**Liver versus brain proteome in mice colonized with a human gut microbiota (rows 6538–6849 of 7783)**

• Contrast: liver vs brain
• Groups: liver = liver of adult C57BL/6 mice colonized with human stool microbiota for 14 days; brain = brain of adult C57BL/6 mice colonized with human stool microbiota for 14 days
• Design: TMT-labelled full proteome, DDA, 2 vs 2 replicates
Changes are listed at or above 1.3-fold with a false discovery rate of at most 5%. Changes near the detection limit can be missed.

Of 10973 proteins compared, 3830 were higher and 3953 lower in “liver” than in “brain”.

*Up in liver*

| gene | protein id | protein name | fold | same direction in |
| --- | --- | --- | --- | --- |
| Sumf2 | Q8BPG6 | Inactive C-alpha-formylglycine-generating enzyme 2 | 1.5x | 2/2 |
| Igbp1 | Q61249 | Immunoglobulin-binding protein 1 | 1.5x | 2/2 |
| Rlf | A2A7F4 | Rearranged L-myc fusion sequence | 1.5x | 2/2 |
| Haus7 | Q8BKT8 | HAUS augmin-like complex subunit 7 | 1.5x | 2/2 |
| Cflar | O35732 | CASP8 and FADD-like apoptosis regulator | 1.5x | 2/2 |
| Repin1 | Q5U4E2 | DNA-binding protein REPIN1 | 1.5x | 2/2 |
| Aars1 | Q8BGQ7 | Alanine--tRNA ligase, cytoplasmic | 1.4x | 2/2 |
| Ext1 | P97464 | Exostosin-1 | 1.4x | 2/2 |
| Mrps26 | Q80ZS3 | Small ribosomal subunit protein mS26 | 1.4x | 2/2 |
| Phf23 | Q8BSN5 | PHD finger protein 23 | 1.4x | 2/2 |
| Dap3 | Q9ER88 | Small ribosomal subunit protein mS29 | 1.4x | 2/2 |
| Ptms | Q9D0J8 | Parathymosin | 1.4x | 2/2 |
| Rpp30 | O88796 | Ribonuclease P protein subunit p30 | 1.4x | 2/2 |
| Dpm1 | O70152 | Dolichol-phosphate mannosyltransferase subunit 1 | 1.4x | 2/2 |
| Dus2 | Q9D7B1 | tRNA-dihydrouridine(20) synthase [NAD(P)+]-like | 1.4x | 2/2 |
| Isg20l2 | Q3U1G5 | Interferon-stimulated 20 kDa exonuclease-like 2 | 1.4x | 2/2 |
| Npepl1 | Q6NSR8 | Probable aminopeptidase NPEPL1 | 1.4x | 2/2 |
| Ints6l | Q8BND4 | Integrator complex subunit 6-like | 1.4x | 2/2 |
| Nfkbie | O54910 | NF-kappa-B inhibitor epsilon | 1.4x | 2/2 |
| Ago1 | Q8CJG1 | Protein argonaute-1 | 1.4x | 2/2 |
| Eepd1 | Q3TGW2 | Endonuclease/exonuclease/phosphatase family domain-containing protein 1 | 1.4x | 2/2 |
| Atp5pf | P97450 | ATP synthase peripheral stalk subunit F6, mitochondrial | 1.4x | 2/2 |
| Lgals1 | P16045 | Galectin-1 | 1.4x | 2/2 |
| Eef2k | O08796 | Eukaryotic elongation factor 2 kinase | 1.4x | 2/2 |
| Mrps30 | Q9D0G0 | Large ribosomal subunit protein mL65 | 1.4x | 2/2 |
| Kdm8 | Q9CXT6 | Bifunctional peptidase and arginyl-hydroxylase JMJD5 | 1.4x | 2/2 |
| Gpr108 | Q91WD0 | Protein GPR108 | 1.4x | 2/2 |
| Dab2 | P98078 | Disabled homolog 2 | 1.4x | 2/2 |
| Msrb3 | Q8BU85 | Methionine-R-sulfoxide reductase B3, mitochondrial | 1.4x | 2/2 |
| Calcrl | Q9R1W5 | Calcitonin gene-related peptide type 1 receptor | 1.4x | 2/2 |
| Tdrd7 | Q8K1H1 | Tudor domain-containing protein 7 | 1.4x | 2/2 |
| Fli1 | P26323 | Friend leukemia integration 1 transcription factor | 1.4x | 2/2 |
| Bid | P70444 | BH3-interacting domain death agonist | 1.4x | 2/2 |
| Sh2b3 | O09039 | SH2B adapter protein 3 | 1.4x | 2/2 |
| Ganab | Q8BHN3 | Neutral alpha-glucosidase AB | 1.4x | 2/2 |
| Ppil2 | Q9D787 | RING-type E3 ubiquitin-protein ligase PPIL2 | 1.4x | 2/2 |
| Prkag1 | O54950 | 5'-AMP-activated protein kinase subunit gamma-1 | 1.4x | 2/2 |
| Pdcd2l | Q8C5N5 | Programmed cell death protein 2-like | 1.4x | 2/2 |
| Mre11 | Q61216 | Double-strand break repair protein MRE11 | 1.4x | 2/2 |
| Zcchc2 | Q69ZB8 | Zinc finger CCHC domain-containing protein 2 | 1.4x | 2/2 |
| Smpd2 | O70572 | Sphingomyelin phosphodiesterase 2 | 1.4x | 2/2 |
| B630019K06Rik | Q7TNS5 | RIKEN cDNA B630019K06 gene | 1.4x | 2/2 |
| Nhlrc2 | Q8BZW8 | NHL repeat-containing protein 2 | 1.4x | 2/2 |
| Gaa | P70699 | Lysosomal alpha-glucosidase | 1.4x | 2/2 |
| Ninl | Q6ZQ12 | Ninein-like protein | 1.4x | 2/2 |
| Dpm3 | Q9D1Q4 | Dolichol-phosphate mannosyltransferase subunit 3 | 1.4x | 2/2 |
| Slc34a1 | Q60825 | Sodium-dependent phosphate transport protein 2A | 1.4x | 2/2 |
| Hes6 | Q9JHE6 | Transcription cofactor HES-6 | 1.4x | 2/2 |
| Nsmce2 | Q91VT1 | E3 SUMO-protein ligase NSE2 | 1.4x | 2/2 |
| Zyx | Q62523 | Zyxin | 1.4x | 2/2 |
| Arsk | Q9D2L1 | Arylsulfatase K | 1.4x | 2/2 |
| Skic2 | Q6NZR5 | Superkiller complex protein 2 | 1.4x | 2/2 |
| Tgoln1 | Q62313 | Trans-Golgi network integral membrane protein 1 | 1.4x | 2/2 |
| Mrpl13 | Q9D1P0 | Large ribosomal subunit protein uL13m | 1.4x | 2/2 |
| Lrp6 | O88572 | Low-density lipoprotein receptor-related protein 6 | 1.4x | 2/2 |
| Epx | P49290 | Eosinophil peroxidase | 1.4x | 2/2 |
| Dpy19l1 | A6X919 | Protein C-mannosyl-transferase DPY19L1 | 1.4x | 2/2 |
| Znf281 | Q99LI5 | Zinc finger protein 281 | 1.4x | 2/2 |
| Ggact | Q923B0 | Gamma-glutamylaminecyclotransferase | 1.4x | 2/2 |
| Ccdc124 | Q9D8X2 | Coiled-coil domain-containing protein 124 | 1.4x | 2/2 |
| Pcsk9 | Q80W65 | Proprotein convertase subtilisin/kexin type 9 | 1.4x | 2/2 |
| Morf4l2 | Q9R0Q4 | Mortality factor 4-like protein 2 | 1.4x | 2/2 |
| Ppat | Q8CIH9 | Amidophosphoribosyltransferase | 1.4x | 2/2 |
| Ddx3x | Q62167 | ATP-dependent RNA helicase DDX3X | 1.4x | 2/2 |
| Psmb6 | Q60692 | Proteasome subunit beta type-6 | 1.4x | 2/2 |
| Zbtb17 | Q60821 | Zinc finger and BTB domain-containing protein 17 | 1.4x | 2/2 |
| Them7 | Q9DCP4 | Novel Thioesterase superfamily domain and Saposin A-type domain containing protein (0610012H03Rik) | 1.4x | 2/2 |
| Cckar | O08786 | Cholecystokinin receptor type A | 1.4x | 2/2 |
| Cnpy3 | Q9DAU1 | Protein canopy homolog 3 | 1.4x | 2/2 |
| Gmip | Q6PGG2 | GEM-interacting protein | 1.4x | 2/2 |
| Syap1 | Q9D5V6 | Synapse-associated protein 1 | 1.4x | 2/2 |
| Fbxw17 | Q8CFE8 | F-box and WD-40 domain protein 17 | 1.4x | 2/2 |
| Dnajc2 | P54103 | DnaJ homolog subfamily C member 2 | 1.4x | 2/2 |
| Ufc1 | Q9CR09 | Ubiquitin-fold modifier-conjugating enzyme 1 | 1.4x | 2/2 |
| Wdr11 | Q8K1X1 | WD repeat-containing protein 11 | 1.4x | 2/2 |
| Emc10 | Q3TAS6 | ER membrane protein complex subunit 10 | 1.4x | 2/2 |
| E4f1 | Q8CCE9 | Transcription factor E4F1 | 1.4x | 2/2 |
| Cr1l | Q64735 | Complement component receptor 1-like protein | 1.4x | 2/2 |
| Mfsd4b5 | E9PYY6 | Major facilitator superfamily domain-containing 4B5 | 1.4x | 2/2 |
| Tm7sf3 | Q9CRG1 | Transmembrane 7 superfamily member 3 | 1.4x | 2/2 |
| Tmem176b | Q9R1Q6 | Transmembrane protein 176B | 1.4x | 2/2 |
| Mfhas1 | Q3V1N1 | Malignant fibrous histiocytoma-amplified sequence 1 homolog | 1.4x | 2/2 |
| Ofd1 | Q80Z25 | Centriole and centriolar satellite protein OFD1 | 1.4x | 2/2 |
| Paxbp1 | P58501 | PAX3- and PAX7-binding protein 1 | 1.4x | 2/2 |
| Atp11b | Q6DFW5 | Phospholipid-transporting ATPase IF | 1.4x | 2/2 |
| Clec14a | Q8VCP9 | C-type lectin domain family 14 member A | 1.4x | 2/2 |
| Rtn4ip1 | Q924D0 | NAD(P)H oxidoreductase RTN4IP1, mitochondrial | 1.4x | 2/2 |
| Myzap | Q3UIJ9 | Myocardial zonula adherens protein | 1.4x | 2/2 |
| Taldo1 | Q93092 | Transaldolase | 1.4x | 2/2 |
| Fbh1 | Q8K2I9 | F-box DNA helicase 1 | 1.4x | 2/2 |
| Ippk | Q6P1C1 | Inositol-pentakisphosphate 2-kinase | 1.4x | 2/2 |
| Ecscr | Q3TZW0 | Endothelial cell-specific chemotaxis regulator | 1.4x | 2/2 |
| Aspscr1 | Q8VBT9 | Tether containing UBX domain for GLUT4 | 1.4x | 2/2 |
| Tsen34 | Q8BMZ5 | tRNA-splicing endonuclease subunit Sen34 | 1.4x | 2/2 |
| Mrpl44 | Q9CY73 | Large ribosomal subunit protein mL44 | 1.4x | 2/2 |
| Acvr1 | P37172 | Activin receptor type-1 | 1.4x | 2/2 |
| Srm | Q64674 | Spermidine synthase | 1.4x | 2/2 |
| Rassf3 | Q99P51 | Ras association domain-containing protein 3 | 1.4x | 2/2 |
| Cmpk1 | Q9DBP5 | UMP-CMP kinase | 1.4x | 2/2 |
| Cwc25 | Q9DBF7 | Pre-mRNA-splicing factor CWC25 homolog | 1.4x | 2/2 |
| Eurl | Q9D7G4 | Protein EURL homolog | 1.4x | 2/2 |
| Lgals3 | P16110 | Galectin-3 | 1.4x | 2/2 |
| Tfb2m | Q3TL26 | Dimethyladenosine transferase 2, mitochondrial | 1.4x | 2/2 |
| Plekha8 | Q80W71 | Pleckstrin homology domain-containing family A member 8 | 1.4x | 2/2 |
| Gorasp2 | Q99JX3 | Golgi reassembly-stacking protein 2 | 1.4x | 2/2 |
| Rnf169 | E9Q7F2 | E3 ubiquitin-protein ligase RNF169 | 1.4x | 2/2 |
| Pkn2 | Q8BWW9 | Serine/threonine-protein kinase N2 | 1.4x | 2/2 |
| Nhej1 | Q3KNJ2 | Non-homologous end-joining factor 1 | 1.4x | 2/2 |
| Pmpcb | Q9CXT8 | Mitochondrial-processing peptidase subunit beta | 1.4x | 2/2 |
| Bcl9l | Q67FY2 | B-cell CLL/lymphoma 9-like protein | 1.4x | 2/2 |
| Cryzl2 | Q3UNZ8 | Quinone oxidoreductase-like protein 2 | 1.4x | 2/2 |
| Ntpcr | Q9CQA9 | Cancer-related nucleoside-triphosphatase homolog | 1.4x | 2/2 |
| Ogg1 | O08760 | N-glycosylase/DNA lyase | 1.4x | 2/2 |
| Mief2 | Q5NCS9 | Mitochondrial dynamics protein MID49 | 1.4x | 2/2 |
| Dhrs7b | Q99J47 | Dehydrogenase/reductase SDR family member 7B | 1.4x | 2/2 |
| Stx5 | Q8K1E0 | Syntaxin-5 | 1.4x | 2/2 |
| Pgm3 | Q9CYR6 | Phosphoacetylglucosamine mutase | 1.4x | 2/2 |
| Acd | Q5EE38 | Adrenocortical dysplasia protein | 1.4x | 2/2 |
| Mmachc | Q9CZD0 | Cyanocobalamin reductase / alkylcobalamin dealkylase | 1.4x | 2/2 |
| Plekhb1 | Q9QYE9 | Pleckstrin homology domain-containing family B member 1 | 1.4x | 2/2 |
| Adpgk | Q8VDL4 | ADP-dependent glucokinase | 1.4x | 2/2 |
| Fbxo6 | Q9QZN4 | F-box only protein 6 | 1.4x | 2/2 |
| Sigirr | Q9JLZ8 | Single Ig IL-1-related receptor | 1.4x | 2/2 |
| Mafg | O54790 | Transcription factor MafG | 1.4x | 2/2 |
| Ganc | Q8BVW0 | Neutral alpha-glucosidase C | 1.4x | 2/2 |
| Uri1 | Q3TLD5 | Unconventional prefoldin RPB5 interactor | 1.4x | 2/2 |
| Rrad | O88667 | GTP-binding protein RAD | 1.4x | 2/2 |
| Ropn1l | Q9EQ00 | Ropporin-1-like protein | 1.4x | 2/2 |
| Ppp1r10 | Q80W00 | Serine/threonine-protein phosphatase 1 regulatory subunit 10 | 1.4x | 2/2 |
| Misp | Q9D279 | Mitotic interactor and substrate of PLK1 | 1.4x | 2/2 |
| Malt1 | Q2TBA3 | Mucosa-associated lymphoid tissue lymphoma translocation protein 1 homolog | 1.4x | 2/2 |
| Antxr2 | Q6DFX2 | Anthrax toxin receptor 2 | 1.4x | 2/2 |
| Noc3l | Q8VI84 | Nucleolar complex protein 3 homolog | 1.4x | 2/2 |
| Slc6a20b | O88575 | Sodium- and chloride-dependent transporter XTRP3B | 1.4x | 2/2 |
| Coa7 | Q921H9 | Cytochrome c oxidase assembly factor 7 | 1.4x | 2/2 |
| Spg11 | Q3UHA3 | Spatacsin | 1.4x | 2/2 |
| Ifit2 | Q64112 | Interferon-induced protein with tetratricopeptide repeats 2 | 1.4x | 2/2 |
| Arhgef5 | E9Q7D5 | Rho guanine nucleotide exchange factor 5 | 1.4x | 2/2 |
| Lrrc58 | Q3UGP9 | Leucine-rich repeat-containing protein 58 | 1.4x | 2/2 |
| Ric1 | Q69ZJ7 | Guanine nucleotide exchange factor subunit RIC1 | 1.4x | 2/2 |
| Ap1g2 | O88512 | AP-1 complex subunit gamma-like 2 | 1.4x | 2/2 |
| Hgh1 | Q8C3I8 | Protein HGH1 homolog | 1.4x | 2/2 |
| Ppa2 | Q91VM9 | Inorganic pyrophosphatase 2, mitochondrial | 1.4x | 2/2 |
| Recql5 | Q8VID5 | ATP-dependent DNA helicase Q5 | 1.4x | 2/2 |
| Acsf3 | Q3URE1 | Malonate--CoA ligase ACSF3, mitochondrial | 1.4x | 2/2 |
| Ddx31 | Q6NZQ2 | ATP-dependent DNA helicase DDX31 | 1.4x | 2/2 |
| Nufip2 | Q5F2E7 | FMR1-interacting protein NUFIP2 | 1.4x | 2/2 |
| Akr1c21 | Q91WR5 | Aldo-keto reductase family 1 member C21 | 1.4x | 2/2 |
| Ercc5 | P35689 | DNA excision repair protein ERCC-5 | 1.4x | 2/2 |
| Tmem168 | Q91VX9 | Transmembrane protein 168 | 1.4x | 2/2 |
| Dhx29 | Q6PGC1 | ATP-dependent RNA helicase DHX29 | 1.4x | 2/2 |
| Poli | Q6R3M4 | DNA polymerase iota | 1.4x | 2/2 |
| Cmc1 | Q9CPZ8 | COX assembly mitochondrial protein homolog | 1.4x | 2/2 |
| Dqx1 | Q924H9 | ATP-dependent RNA helicase homolog DQX1 | 1.4x | 2/2 |
| Park7 | Q99LX0 | Parkinson disease protein 7 homolog | 1.4x | 2/2 |
| Mob3b | Q8VE04 | MOB kinase activator 3B | 1.4x | 2/2 |

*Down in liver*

| gene | protein id | name | fold | same direction in |
| --- | --- | --- | --- | --- |
| Gga1 | Q8R0H9 | ADP-ribosylation factor-binding protein GGA1 | 1.5x | 2/2 |
| Cep290 | Q6A078 | Centrosomal protein of 290 kDa | 1.5x | 2/2 |
| Sfn | O70456 | 14-3-3 protein sigma | 1.5x | 2/2 |
| Dennd11 | Q3UHG7 | DENN domain-containing protein 11 | 1.5x | 2/2 |
| Dchs1 | E9PVD3 | Protocadherin-16 | 1.5x | 2/2 |
| Mtmr12 | Q80TA6 | Myotubularin-related protein 12 | 1.5x | 2/2 |
| Hspa4 | Q61316 | Heat shock 70 kDa protein 4 | 1.5x | 2/2 |
| F8a1 | Q00558 | 40-kDa huntingtin-associated protein | 1.5x | 2/2 |
| Brox | Q8K2Q7 | BRO1 domain-containing protein BROX | 1.5x | 2/2 |
| Vps72 | Q62481 | Vacuolar protein sorting-associated protein 72 homolog | 1.5x | 2/2 |
| Nrip3 | Q9JJR9 | Nuclear receptor-interacting protein 3 | 1.5x | 2/2 |
| Gps2 | Q921N8 | G protein pathway suppressor 2 | 1.5x | 2/2 |
| Shisa8 | J3QNX5 | Protein shisa-8 | 1.5x | 2/2 |
| Ccdc85c | E9Q6B2 | Coiled-coil domain-containing protein 85C | 1.5x | 2/2 |
| Otof | Q9ESF1 | Otoferlin | 1.5x | 2/2 |
| Q80X32 | Q80X32 | UPF0461 protein C5orf24 homolog | 1.5x | 2/2 |
| Ntaq1 | Q80WB5 | Protein N-terminal glutamine amidohydrolase | 1.5x | 2/2 |
| Sfpq | Q8VIJ6 | Splicing factor, proline- and glutamine-rich | 1.5x | 2/2 |
| Cdc42ep1 | Q91W92 | Cdc42 effector protein 1 | 1.5x | 2/2 |
| Smc6 | Q924W5 | Structural maintenance of chromosomes protein 6 | 1.5x | 2/2 |
| Jmy | Q9QXM1 | Junction-mediating and -regulatory protein | 1.5x | 2/2 |
| Ift172 | Q6VH22 | Intraflagellar transport protein 172 homolog | 1.5x | 2/2 |
| Il1rapl2 | Q9ERS6 | X-linked interleukin-1 receptor accessory protein-like 2 | 1.5x | 2/2 |
| Tsnax | Q9QZE7 | Translin-associated protein X | 1.5x | 2/2 |
| Map3k5 | O35099 | Mitogen-activated protein kinase kinase kinase 5 | 1.5x | 2/2 |
| Rab5c | P35278 | Ras-related protein Rab-5C | 1.5x | 2/2 |
| Vim | P20152 | Vimentin | 1.5x | 2/2 |
| Otulinl | Q3TVP5 | Inactive ubiquitin thioesterase OTULINL | 1.5x | 2/2 |
| Tbce | Q8CIV8 | Tubulin-specific chaperone E | 1.5x | 2/2 |
| Sos2 | Q02384 | Son of sevenless homolog 2 | 1.5x | 2/2 |
| Actr2 | P61161 | Actin-related protein 2 | 1.5x | 2/2 |
| Higd1a | Q9JLR9 | HIG1 domain family member 1A, mitochondrial | 1.5x | 2/2 |
| Amot | Q8VHG2 | Angiomotin | 1.5x | 2/2 |
| Gdpgp1 | Q3TLS3 | GDP-D-glucose phosphorylase 1 | 1.5x | 2/2 |
| Cfap97 | Q6ZPR1 | Cilia- and flagella-associated protein 97 | 1.5x | 2/2 |
| Q3UPC7 | Q3UPC7 | Uncharacterized protein KIAA0825 homolog | 1.5x | 2/2 |
| Tom1 | O88746 | Target of Myb1 membrane trafficking protein | 1.5x | 2/2 |
| Cdc37l1 | Q9CZP7 | Hsp90 co-chaperone Cdc37-like 1 | 1.5x | 2/2 |
| Snx11 | Q91WL6 | Sorting nexin-11 | 1.5x | 2/2 |
| Znf148 | Q61624 | Zinc finger protein 148 | 1.5x | 2/2 |
| Paip1 | Q8VE62 | Polyadenylate-binding protein-interacting protein 1 | 1.5x | 2/2 |
| C1d | O35473 | Nuclear nucleic acid-binding protein C1D | 1.5x | 2/2 |
| Rgcc | Q9DBX1 | Regulator of cell cycle RGCC | 1.5x | 2/2 |
| Pomgnt1 | Q91X88 | Protein O-linked-mannose beta-1,2-N-acetylglucosaminyltransferase 1 | 1.5x | 2/2 |
| Bicd1 | Q8BR07 | Protein bicaudal D homolog 1 | 1.5x | 2/2 |
| Plekho1 | Q9JIY0 | Pleckstrin homology domain-containing family O member 1 | 1.5x | 2/2 |
| Fto | Q8BGW1 | Alpha-ketoglutarate-dependent dioxygenase FTO | 1.5x | 2/2 |
| Mtpn | P62774 | Myotrophin | 1.5x | 2/2 |
| Rai1 | Q61818 | Retinoic acid-induced protein 1 | 1.5x | 2/2 |
| Champ1 | Q8K327 | Chromosome alignment-maintaining phosphoprotein 1 | 1.5x | 2/2 |
| Fis1 | Q9CQ92 | Mitochondrial fission 1 protein | 1.5x | 2/2 |
| Dcp1a | Q91YD3 | mRNA-decapping enzyme 1A | 1.5x | 2/2 |
| Rnf2 | Q9CQJ4 | E3 ubiquitin-protein ligase RING2 | 1.5x | 2/2 |
| Tspan15 | F7BWT7 | Tetraspanin-15 | 1.5x | 2/2 |
| Fgfr1 | P16092 | Fibroblast growth factor receptor 1 | 1.5x | 2/2 |
| Spire2 | Q8K1S6 | Protein spire homolog 2 | 1.5x | 2/2 |
| Enpp2 | Q9R1E6 | Autotaxin | 1.5x | 2/2 |
| Gk5 | Q8BX05 | Glycerol kinase 5 | 1.5x | 2/2 |
| Ccdc141 | E9Q8Q6 | Coiled-coil domain-containing protein 141 | 1.5x | 2/2 |
| Pgam5 | Q8BX10 | Serine/threonine-protein phosphatase PGAM5, mitochondrial | 1.5x | 2/2 |
| Afap1 | Q80YS6 | Actin filament-associated protein 1 | 1.5x | 2/2 |
| Rdh14 | Q9ERI6 | Retinol dehydrogenase 14 | 1.5x | 2/2 |
| Hmcn1 | D3YXG0 | Hemicentin-1 | 1.5x | 2/2 |
| Cops5 | O35864 | COP9 signalosome complex subunit 5 | 1.5x | 2/2 |
| Actn3 | O88990 | Alpha-actinin-3 | 1.5x | 2/2 |
| Glg1 | Q61543 | Golgi apparatus protein 1 | 1.5x | 2/2 |
| Plpp6 | Q9D4F2 | Polyisoprenoid diphosphate/phosphate phosphohydrolase PLPP6 | 1.5x | 2/2 |
| Inip | Q3TXT3 | SOSS complex subunit C | 1.5x | 2/2 |
| Cacybp | Q9CXW3 | Calcyclin-binding protein | 1.5x | 2/2 |
| Usp8 | Q80U87 | Ubiquitin carboxyl-terminal hydrolase 8 | 1.5x | 2/2 |
| Arl8b | Q9CQW2 | ADP-ribosylation factor-like protein 8B | 1.5x | 2/2 |
| Snrk | Q8VDU5 | SNF-related serine/threonine-protein kinase | 1.5x | 2/2 |
| Lrrc49 | Q91YK0 | Leucine-rich repeat-containing protein 49 | 1.5x | 2/2 |
| Tbcc | Q8VCN9 | Tubulin-specific chaperone C | 1.5x | 2/2 |
| Pik3r2 | O08908 | Phosphatidylinositol 3-kinase regulatory subunit beta | 1.5x | 2/2 |
| Tbc1d4 | Q8BYJ6 | TBC1 domain family member 4 | 1.5x | 2/2 |
| Fkrp | Q8CG64 | Ribitol 5-phosphate transferase FKRP | 1.5x | 2/2 |
| Dpf1 | Q9QX66 | Zinc finger protein neuro-d4 | 1.5x | 2/2 |
| Pip4p1 | Q3TWL2 | Type 1 phosphatidylinositol 4,5-bisphosphate 4-phosphatase | 1.5x | 2/2 |
| Ppm1j | Q149T7 | Protein phosphatase 1J | 1.5x | 2/2 |
| Fam185a | Q7TPD2 | Protein FAM185A | 1.5x | 2/2 |
| Sptb | P15508 | Spectrin beta chain, erythrocytic | 1.5x | 2/2 |
| Aip | O08915 | AH receptor-interacting protein | 1.5x | 2/2 |
| Lsm14b | Q8CGC4 | Protein LSM14 homolog B | 1.5x | 2/2 |
| Lrif1 | Q8CDD9 | Ligand-dependent nuclear receptor-interacting factor 1 | 1.5x | 2/2 |
| Dnajc8 | Q6NZB0 | DnaJ homolog subfamily C member 8 | 1.5x | 2/2 |
| Bhlhe40 | O35185 | Class E basic helix-loop-helix protein 40 | 1.5x | 2/2 |
| Kmt5b | Q3U8K7 | Histone-lysine N-methyltransferase KMT5B | 1.5x | 2/2 |
| Zeb2 | Q9R0G7 | Zinc finger E-box-binding homeobox 2 | 1.5x | 2/2 |
| Epb41l4a | P52963 | Band 4.1-like protein 4A | 1.5x | 2/2 |
| Myh14 | Q6URW6 | Myosin-14 | 1.5x | 2/2 |
| Tmem143 | Q8VD26 | Transmembrane protein 143 | 1.5x | 2/2 |
| Nhs | B1AV60 | NHS actin-remodeling regulator | 1.5x | 2/2 |
| Daglb | Q91WC9 | Diacylglycerol lipase-beta | 1.5x | 2/2 |
| Cyp2j9 | Q924D1 | Cytochrome P450 CYP2J9 | 1.5x | 2/2 |
| Tmem165 | P52875 | Putative divalent cation/proton antiporter TMEM165 | 1.5x | 2/2 |
| Mzt1 | Q8BUR9 | Mitotic-spindle organizing protein 1 | 1.5x | 2/2 |
| Ncapd2 | Q8K2Z4 | Condensin complex subunit 1 | 1.5x | 2/2 |
| Radil | Q69Z89 | Ras-associating and dilute domain-containing protein | 1.5x | 2/2 |
| Dixdc1 | Q80Y83 | Dixin | 1.5x | 2/2 |
| Armc8 | Q9DBR3 | Armadillo repeat-containing protein 8 | 1.5x | 2/2 |
| Mtx3 | D3YTP3 | Metaxin | 1.5x | 2/2 |
| Crh | Q8CIT0 | Corticoliberin | 1.5x | 2/2 |
| Stip1 | Q60864 | Stress-induced-phosphoprotein 1 | 1.5x | 2/2 |
| Ppp1r37 | Q8BKR5 | Protein phosphatase 1 regulatory subunit 37 | 1.5x | 2/2 |
| Gtf2h1 | Q9DBA9 | General transcription factor IIH subunit 1 | 1.5x | 2/2 |
| Vps16 | Q920Q4 | Vacuolar protein sorting-associated protein 16 homolog | 1.5x | 2/2 |
| Rab3d | P35276 | Ras-related protein Rab-3D | 1.5x | 2/2 |
| Abtb1 | Q99LJ2 | Ankyrin repeat and BTB/POZ domain-containing protein 1 | 1.5x | 2/2 |
| Msl3 | Q9WVG9 | MSL complex subunit 3 | 1.5x | 2/2 |
| Fhod3 | Q76LL6 | FH1/FH2 domain-containing protein 3 | 1.5x | 2/2 |
| Fgf13 | P70377 | Fibroblast growth factor 13 | 1.5x | 2/2 |
| Ipo9 | Q91YE6 | Importin-9 | 1.5x | 2/2 |
| Braf | P28028 | Serine/threonine-protein kinase B-raf | 1.5x | 2/2 |
| Pou3f3 | P31361 | POU domain, class 3, transcription factor 3 | 1.5x | 2/2 |
| Folr1 | P35846 | Folate receptor alpha | 1.5x | 2/2 |
| Ugcg | O88693 | Ceramide glucosyltransferase | 1.5x | 2/2 |
| Hist1h2af | Q8CGP5 | Histone H2A type 1-F | 1.5x | 2/2 |
| Slc22a4 | Q9Z306 | Solute carrier family 22 member 4 | 1.5x | 2/2 |
| Cnnm4 | Q69ZF7 | Metal transporter CNNM4 | 1.5x | 2/2 |
| Mideas | E9Q2I4 | Mitotic deacetylase-associated SANT domain protein | 1.5x | 2/2 |
| Klhdc2 | Q4G5Y1 | Kelch domain-containing protein 2 | 1.5x | 2/2 |
| Kif26b | Q7TNC6 | Kinesin-like protein KIF26B | 1.5x | 2/2 |
| Stk11 | Q9WTK7 | Serine/threonine-protein kinase STK11 | 1.5x | 2/2 |
| Nmral1 | Q8K2T1 | NmrA-like family domain-containing protein 1 | 1.5x | 2/2 |
| Plxnc1 | Q9QZC2 | Plexin-C1 | 1.5x | 2/2 |
| Ap3s1 | Q9DCR2 | AP-3 complex subunit sigma-1 | 1.5x | 2/2 |
| Lmnb2 | P21619 | Lamin-B2 | 1.5x | 2/2 |
| Nsfl1c | Q9CZ44 | NSFL1 cofactor p47 | 1.5x | 2/2 |
| Fam217b | A2AJW5 | Family with sequence similarity 217, member B | 1.5x | 2/2 |
| Snx13 | Q6PHS6 | Sorting nexin-13 | 1.5x | 2/2 |
| Aldoart2 | A6ZI47 | Fructose-bisphosphate aldolase | 1.5x | 2/2 |
| Prxl2a | Q9CYH2 | Peroxiredoxin-like 2A | 1.5x | 2/2 |
| Tfcp2 | Q9ERA0 | Alpha-globin transcription factor CP2 | 1.5x | 2/2 |
| Ndfip1 | Q8R0W6 | NEDD4 family-interacting protein 1 | 1.5x | 2/2 |
| Q8BGK9 | Q8BGK9 | Uncharacterized protein C3orf18 homolog | 1.5x | 2/2 |
| Ift74 | Q8BKE9 | Intraflagellar transport protein 74 homolog | 1.5x | 2/2 |
| Vps37c | Q8R105 | Vacuolar protein sorting-associated protein 37C | 1.5x | 2/2 |
| Hdgfl2 | Q3UMU9 | Hepatoma-derived growth factor-related protein 2 | 1.5x | 2/2 |
| Inpp5k | Q8C5L6 | Inositol polyphosphate 5-phosphatase K | 1.5x | 2/2 |
| Gys1 | Q9Z1E4 | Glycogen [starch] synthase, muscle | 1.5x | 2/2 |
| Klhl22 | Q99JN2 | Kelch-like protein 22 | 1.5x | 2/2 |
| Asic2 | Q925H0 | Acid-sensing ion channel 2 | 1.5x | 2/2 |
| Cblb | Q3TTA7 | E3 ubiquitin-protein ligase CBL-B | 1.5x | 2/2 |
| Sae1 | Q9R1T2 | SUMO-activating enzyme subunit 1 | 1.5x | 2/2 |
| Map4k3 | Q99JP0 | Mitogen-activated protein kinase kinase kinase kinase 3 | 1.5x | 2/2 |
| Tdrp | Q8C5P7 | Testis development-related protein | 1.5x | 2/2 |
| Ube2m | P61082 | NEDD8-conjugating enzyme Ubc12 | 1.5x | 2/2 |
| Ate1 | Q9Z2A5 | Arginyl-tRNA--protein transferase 1 | 1.5x | 2/2 |
| Nrp1 | P97333 | Neuropilin-1 | 1.5x | 2/2 |
| Vps4a | Q8VEJ9 | Vacuolar protein sorting-associated protein 4A | 1.5x | 2/2 |
| Vps39 | Q8R5L3 | Vam6/Vps39-like protein | 1.5x | 2/2 |
| Ranbp17 | Q99NF8 | Ran-binding protein 17 | 1.5x | 2/2 |
| LRWD1 | Q8BUI3 | Leucine-rich repeat and WD repeat-containing protein 1 | 1.5x | 2/2 |
| Flywch1 | Q8CI03 | FLYWCH-type zinc finger-containing protein 1 | 1.5x | 2/2 |
| Stx8 | O88983 | Syntaxin-8 | 1.5x | 2/2 |